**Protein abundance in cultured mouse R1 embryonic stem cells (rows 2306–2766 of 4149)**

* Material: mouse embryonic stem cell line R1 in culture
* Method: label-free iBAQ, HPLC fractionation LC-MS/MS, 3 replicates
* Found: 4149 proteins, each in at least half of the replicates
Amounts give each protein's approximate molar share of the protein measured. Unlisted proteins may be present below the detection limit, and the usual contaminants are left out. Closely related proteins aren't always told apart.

Nsfl1c: 22 ppm; Wfdc2: 22 ppm; Atf1: 21 ppm; Lama5: 21 ppm; Ogfod3: 21 ppm; Ndrg3: 21 ppm; Dimt1: 21 ppm; Nup50: 21 ppm; Dnm1l: 21 ppm; Amn: 21 ppm; Osbpl1a: 21 ppm; Kiaa2013: 21 ppm; Thoc1: 21 ppm; Rab4a: 21 ppm; Tnpo3: 21 ppm; Stx4: 21 ppm; Mrm1: 21 ppm; Tuba4a: 21 ppm; Bop1: 21 ppm; Glce: 21 ppm; Hacl1: 21 ppm.
Abhd6: 21 ppm; Naa40: 21 ppm; Nup210: 21 ppm; Pigx: 21 ppm; Nvl: 21 ppm; Slc25a10: 21 ppm; Psme3: 21 ppm; Afdn: 21 ppm; Xxylt1: 21 ppm; Mtfr2: 21 ppm; Lpcat3: 21 ppm; Gtf2i: 21 ppm; Gnpnat1: 21 ppm; Abcb6: 21 ppm; Slc30a1: 21 ppm; Pnpla6: 21 ppm; Emg1: 20 ppm; Stx16: 20 ppm; Pptc7: 20 ppm; Commd9: 20 ppm; Dnlz: 20 ppm.
Pdss2: 20 ppm; Tmem30a: 20 ppm; Dpp4: 20 ppm; Mphosph10: 20 ppm; Pak1ip1: 20 ppm; Rce1: 20 ppm; Parvb: 20 ppm; Hacd3: 20 ppm; Cnot3: 20 ppm; Spc24: 20 ppm; Mfsd10: 20 ppm; Gtpbp6: 20 ppm; Polr2b: 20 ppm; Tmem106b: 20 ppm; Iba57: 20 ppm; Mpp1: 20 ppm; Ppp4r3a: 20 ppm; Asz1: 20 ppm; Naa35: 20 ppm; Trim33: 20 ppm, seen in 2 of 3; Noc4l: 20 ppm.
Cbfb: 20 ppm; Stub1: 20 ppm; Nol7: 20 ppm; Ap1s1: 20 ppm; Dab2: 20 ppm; Luc7l: 20 ppm; Ddx56: 20 ppm; Sdhaf3: 20 ppm; Pdpr: 20 ppm; Ciao2a: 20 ppm; Cstf1: 20 ppm; Rcl1: 20 ppm; Cybc1: 20 ppm; Spats2: 20 ppm; Tuba3a: 20 ppm; Acad11: 20 ppm; Miga1: 20 ppm; Hpcal1: 19 ppm; Tmed4: 19 ppm; Tns3: 19 ppm; Itsn2: 19 ppm.
Pdcd6: 19 ppm; Htra2: 19 ppm; Uxs1: 19 ppm; Ppm1g: 19 ppm; Uchl1: 19 ppm; Hpf1: 19 ppm; Tmem59: 19 ppm; Os9: 19 ppm; Pycard: 19 ppm; Commd8: 19 ppm; Stx5: 19 ppm; Adissp: 19 ppm; Ptcd1: 19 ppm; Cpsf3: 19 ppm; Kpna4: 19 ppm; Ankfy1: 19 ppm; Polrmt: 19 ppm; Dguok: 19 ppm; Cdk2ap1: 19 ppm; Rap2b: 19 ppm; Polr2j: 19 ppm.
Acad10: 19 ppm; Agpat4: 19 ppm; Mob4: 19 ppm; Sfxn3: 19 ppm; Fkbp15: 19 ppm; Cnot8: 19 ppm; Sorl1: 19 ppm; Pakap: 19 ppm; Twnk: 19 ppm; Nop14: 19 ppm; Qtrt1: 18 ppm; Srrm2: 18 ppm; Ncaph: 18 ppm; Palm3: 18 ppm; Usp5: 18 ppm; Tram1: 18 ppm; Mterf3: 18 ppm; Nploc4: 18 ppm; Mvb12a: 18 ppm; Dag1: 18 ppm; Snrpf: 18 ppm.
Anxa4: 18 ppm; Alg1: 18 ppm; Thnsl1: 18 ppm; Hsdl2: 18 ppm; Wasl: 18 ppm; Bcam: 18 ppm; Rbx1: 18 ppm, seen in 2 of 3; Ephx1: 18 ppm; Map1s: 18 ppm; H2ac21: 18 ppm; Psmb3: 18 ppm; Bloc1s2: 18 ppm; Maob: 18 ppm; Nup88: 18 ppm; Rbfox2: 18 ppm; Phyh: 18 ppm; Tpm4: 18 ppm; Yipf4: 18 ppm; Exosc7: 18 ppm; Cul2: 18 ppm; Cul3: 18 ppm.
Oma1: 18 ppm; Cops3: 18 ppm; Nup214: 18 ppm; Dusp12: 18 ppm; Tmem115: 17 ppm; Atp6v1c1: 17 ppm; Pcbd2: 17 ppm; Ppan: 17 ppm; Spint1: 17 ppm; Cdca8: 17 ppm; Decr2: 17 ppm; Ngdn: 17 ppm; Polr2i: 17 ppm; Mogs: 17 ppm; Ctcf: 17 ppm; Rbm38: 17 ppm; Gtpbp3: 17 ppm; Spr: 17 ppm; Mta1: 17 ppm; Srrt: 17 ppm; Bacc1: 17 ppm.
Isyna1: 17 ppm; Stat3: 17 ppm; Ide: 17 ppm; Uba2: 17 ppm; Cul4b: 17 ppm; Nusap1: 17 ppm; Rsu1: 17 ppm; Q9D7E4 (UPF0449 protein C19orf25 homolog): 17 ppm; Stx3: 17 ppm; Snapin: 17 ppm, seen in 2 of 3; Commd3: 17 ppm; Rtn3: 17 ppm; Ddx27: 17 ppm; Zwint: 17 ppm; Mfap1b: 17 ppm; FRRS1: 17 ppm; Tbl3: 17 ppm; Cdc26: 17 ppm; Tmem120a: 17 ppm; Sin3a: 17 ppm; Nt5c3a: 17 ppm.
Rad51: 17 ppm; Map4k4: 17 ppm; Sap30: 17 ppm; Smap1: 17 ppm; Dnajc25: 17 ppm; Stau1: 17 ppm; Acbd5: 17 ppm; Exosc3: 16 ppm; Cops6: 16 ppm; Trh: 16 ppm; Kif2a: 16 ppm; Pex19: 16 ppm; Rrs1: 16 ppm; Gla: 16 ppm; Bag6: 16 ppm; Hip1: 16 ppm; Blmh: 16 ppm; Carm1: 16 ppm; Plin2: 16 ppm; Rab24: 16 ppm; Abhd17b: 16 ppm.
Ube2g2: 16 ppm; Lrrc40: 16 ppm; Rnmt: 16 ppm; Gtse1: 16 ppm; Lsr: 16 ppm; Ankle2: 16 ppm; Mtif3: 16 ppm; Odr4: 16 ppm; Pold2: 16 ppm; Fam136a: 16 ppm; Sephs1: 16 ppm; Tmed3: 16 ppm; Fndc3a: 16 ppm; Acp5: 16 ppm; Hmmr: 16 ppm; Ceacam1: 16 ppm; Trappc3: 16 ppm; Ctnna2: 16 ppm; Cers2: 16 ppm; Prc1: 16 ppm; Slc44a1: 16 ppm.
Slc15a1: 16 ppm; Dctd: 16 ppm; Hsd17b7: 16 ppm; Nudt9: 16 ppm; Ube2j2: 16 ppm; Exosc1: 16 ppm; Smarcd1: 15 ppm; Amacr: 15 ppm; Fkbp10: 15 ppm; Kit: 15 ppm; Smc1a: 15 ppm; Grcc10: 15 ppm; Ttc1: 15 ppm; Selenot: 15 ppm; Pros1: 15 ppm; Las1l: 15 ppm; Q9CQ90 (Uncharacterized protein C9orf85 homolog): 15 ppm; Prps2: 15 ppm; Slc19a2: 15 ppm; Them6: 15 ppm; Macf1: 15 ppm.
Spag7: 15 ppm; Scyl2: 15 ppm; Smarcb1: 15 ppm; Myo1e: 15 ppm; Cxadr: 15 ppm; Mat2b: 15 ppm; Cep135: 15 ppm; Abcc1: 15 ppm; Vps4b: 15 ppm; Utp15: 15 ppm; Mterf4: 15 ppm; Utp3: 15 ppm; Trit1: 15 ppm; Crot: 15 ppm; Ube2s: 15 ppm; Itm2c: 15 ppm; Slmap: 15 ppm; Nucb2: 15 ppm; Acin1: 15 ppm; Ankrd46: 15 ppm; Bid: 15 ppm.
Ddx20: 15 ppm; Xlr5c: 15 ppm; Dhx36: 15 ppm; Mgat1: 15 ppm; Rps19bp1: 15 ppm; Acox1: 15 ppm; Polr1d: 15 ppm; Acyp1: 15 ppm; Nras: 15 ppm; Exosc5: 15 ppm, seen in 2 of 3; Aatf: 15 ppm; Cab39: 14 ppm; Auh: 14 ppm; Ptbp2: 14 ppm; Cops4: 14 ppm; Pex10: 14 ppm; Pdcd5: 14 ppm; Dbn1: 14 ppm; Ube2m: 14 ppm; Gpam: 14 ppm; Exosc2: 14 ppm.
Tmem177: 14 ppm; Slc27a4: 14 ppm; Strn: 14 ppm; Stim1: 14 ppm; Imp4: 14 ppm; Smarce1: 14 ppm; Arvcf: 14 ppm; Epb41l1: 14 ppm; Rprd1b: 14 ppm; Rrp12: 14 ppm; Acot2: 14 ppm; Mettl15: 14 ppm; Fam3a: 14 ppm; Hars1: 14 ppm; Rrm2: 14 ppm; Utp14a: 14 ppm; Pdss1: 14 ppm; Nckap1: 14 ppm; Abcb8: 14 ppm; Alkbh5: 14 ppm; Dcaf7: 14 ppm.
Prpsap2: 14 ppm; Atp12a: 14 ppm; Dnm3: 14 ppm; Nudt16l1: 14 ppm; Dtnb: 14 ppm; Selenos: 14 ppm; Eps8: 14 ppm; Carhsp1: 14 ppm; Tyw1: 14 ppm; Ppt2: 14 ppm; Xpnpep1: 14 ppm; Glrx: 14 ppm; Slc25a16: 14 ppm; Ppp1r12a: 14 ppm; Cdipt: 14 ppm; Tm9sf1: 13 ppm; Rbm19: 13 ppm; Pum2: 13 ppm; Sumf1: 13 ppm; Ppih: 13 ppm; Cops7a: 13 ppm.
Sart1: 13 ppm; Crls1: 13 ppm; Washc4: 13 ppm; Agrn: 13 ppm; Rad21: 13 ppm; Fam20b: 13 ppm; Vps16: 13 ppm; Adam10: 13 ppm; Ccdc22: 13 ppm; Ctnnbl1: 13 ppm; Man1a2: 13 ppm; Oard1: 13 ppm; Steap2: 13 ppm; Pald1: 13 ppm; Pwp1: 13 ppm; Dnajc21: 13 ppm; Cebpz: 13 ppm; Plekhf1: 13 ppm; Pigu: 13 ppm; Trim59: 13 ppm; Myo18a: 13 ppm.
Capn6: 13 ppm; Bysl: 13 ppm; Ube2c: 13 ppm; Nudt4: 13 ppm; Retreg3: 13 ppm; Elp3: 13 ppm; Gatb: 13 ppm; Pycr3: 13 ppm; Fdps: 13 ppm; Tspan6: 13 ppm; Ttk: 13 ppm; Prune1: 13 ppm; Tmem192: 13 ppm; Lims1: 13 ppm; Tmem9: 13 ppm; Slc12a9: 13 ppm; Bpnt1: 13 ppm; Hnrnph2: 13 ppm; Gtpbp8: 13 ppm; Top3b: 12 ppm; Itm2b: 12 ppm.
Itgav: 12 ppm; Znf330: 12 ppm; Rrp7a: 12 ppm; Arhgap1: 12 ppm; Znrd2: 12 ppm; Pon2: 12 ppm; Utp18: 12 ppm; Plcd1: 12 ppm; Slc30a7: 12 ppm; Sp1: 12 ppm; Exoc4: 12 ppm; Gps1: 12 ppm; Pex6: 12 ppm; Snx18: 12 ppm; Plaa: 12 ppm; Exosc6: 12 ppm; Ddah2: 12 ppm; Cstf3: 12 ppm; Ahcyl1: 12 ppm; Gpd1l: 12 ppm; Elp1: 12 ppm.
Gemin6: 12 ppm; Gtpbp1: 12 ppm; Tspan9: 12 ppm; Angel2: 12 ppm; Wasf2: 12 ppm; Ptdss1: 12 ppm; Dnttip2: 12 ppm; Rbm22: 12 ppm; Tor1b: 12 ppm; Dpy19l1: 12 ppm; Crlf3: 12 ppm; Clns1a: 12 ppm; Fbxo22: 12 ppm; Ppig: 12 ppm; Stx18: 12 ppm; Zc3hav1: 12 ppm; Plk1: 12 ppm; Epn2: 12 ppm; Akr1b8: 12 ppm; Ccar1: 12 ppm; Cops2: 12 ppm.
Osbpl8: 12 ppm; Plxna1: 12 ppm; Brd4: 12 ppm; Tmem237: 12 ppm; Mtrex: 12 ppm; Nolc1: 12 ppm; Ormdl1: 12 ppm; H6pd: 12 ppm; Dhfr: 12 ppm; Rab3gap1: 12 ppm; Tpst1: 11 ppm; Slc39a4: 11 ppm; Orc3: 11 ppm; Rragc: 11 ppm; Mrm2: 11 ppm; Nol6: 11 ppm; Prpf38a: 11 ppm; Gosr1: 11 ppm; Pdcd4: 11 ppm; Morc3: 11 ppm; Slc12a2: 11 ppm.
Tmx4: 11 ppm; Snap47: 11 ppm; Mfn2: 11 ppm; Cops5: 11 ppm; Pds5b: 11 ppm; Lipt1: 11 ppm; Sh3glb1: 11 ppm; Pef1: 11 ppm; Fam114a2: 11 ppm; Max: 11 ppm; Nedd4l: 11 ppm; Numa1: 11 ppm; Vcl: 11 ppm; Pdp1: 11 ppm; Elavl2: 11 ppm; Ipo9: 11 ppm; Rp2: 11 ppm; Yipf3: 11 ppm; Peds1: 11 ppm; Pofut1: 11 ppm.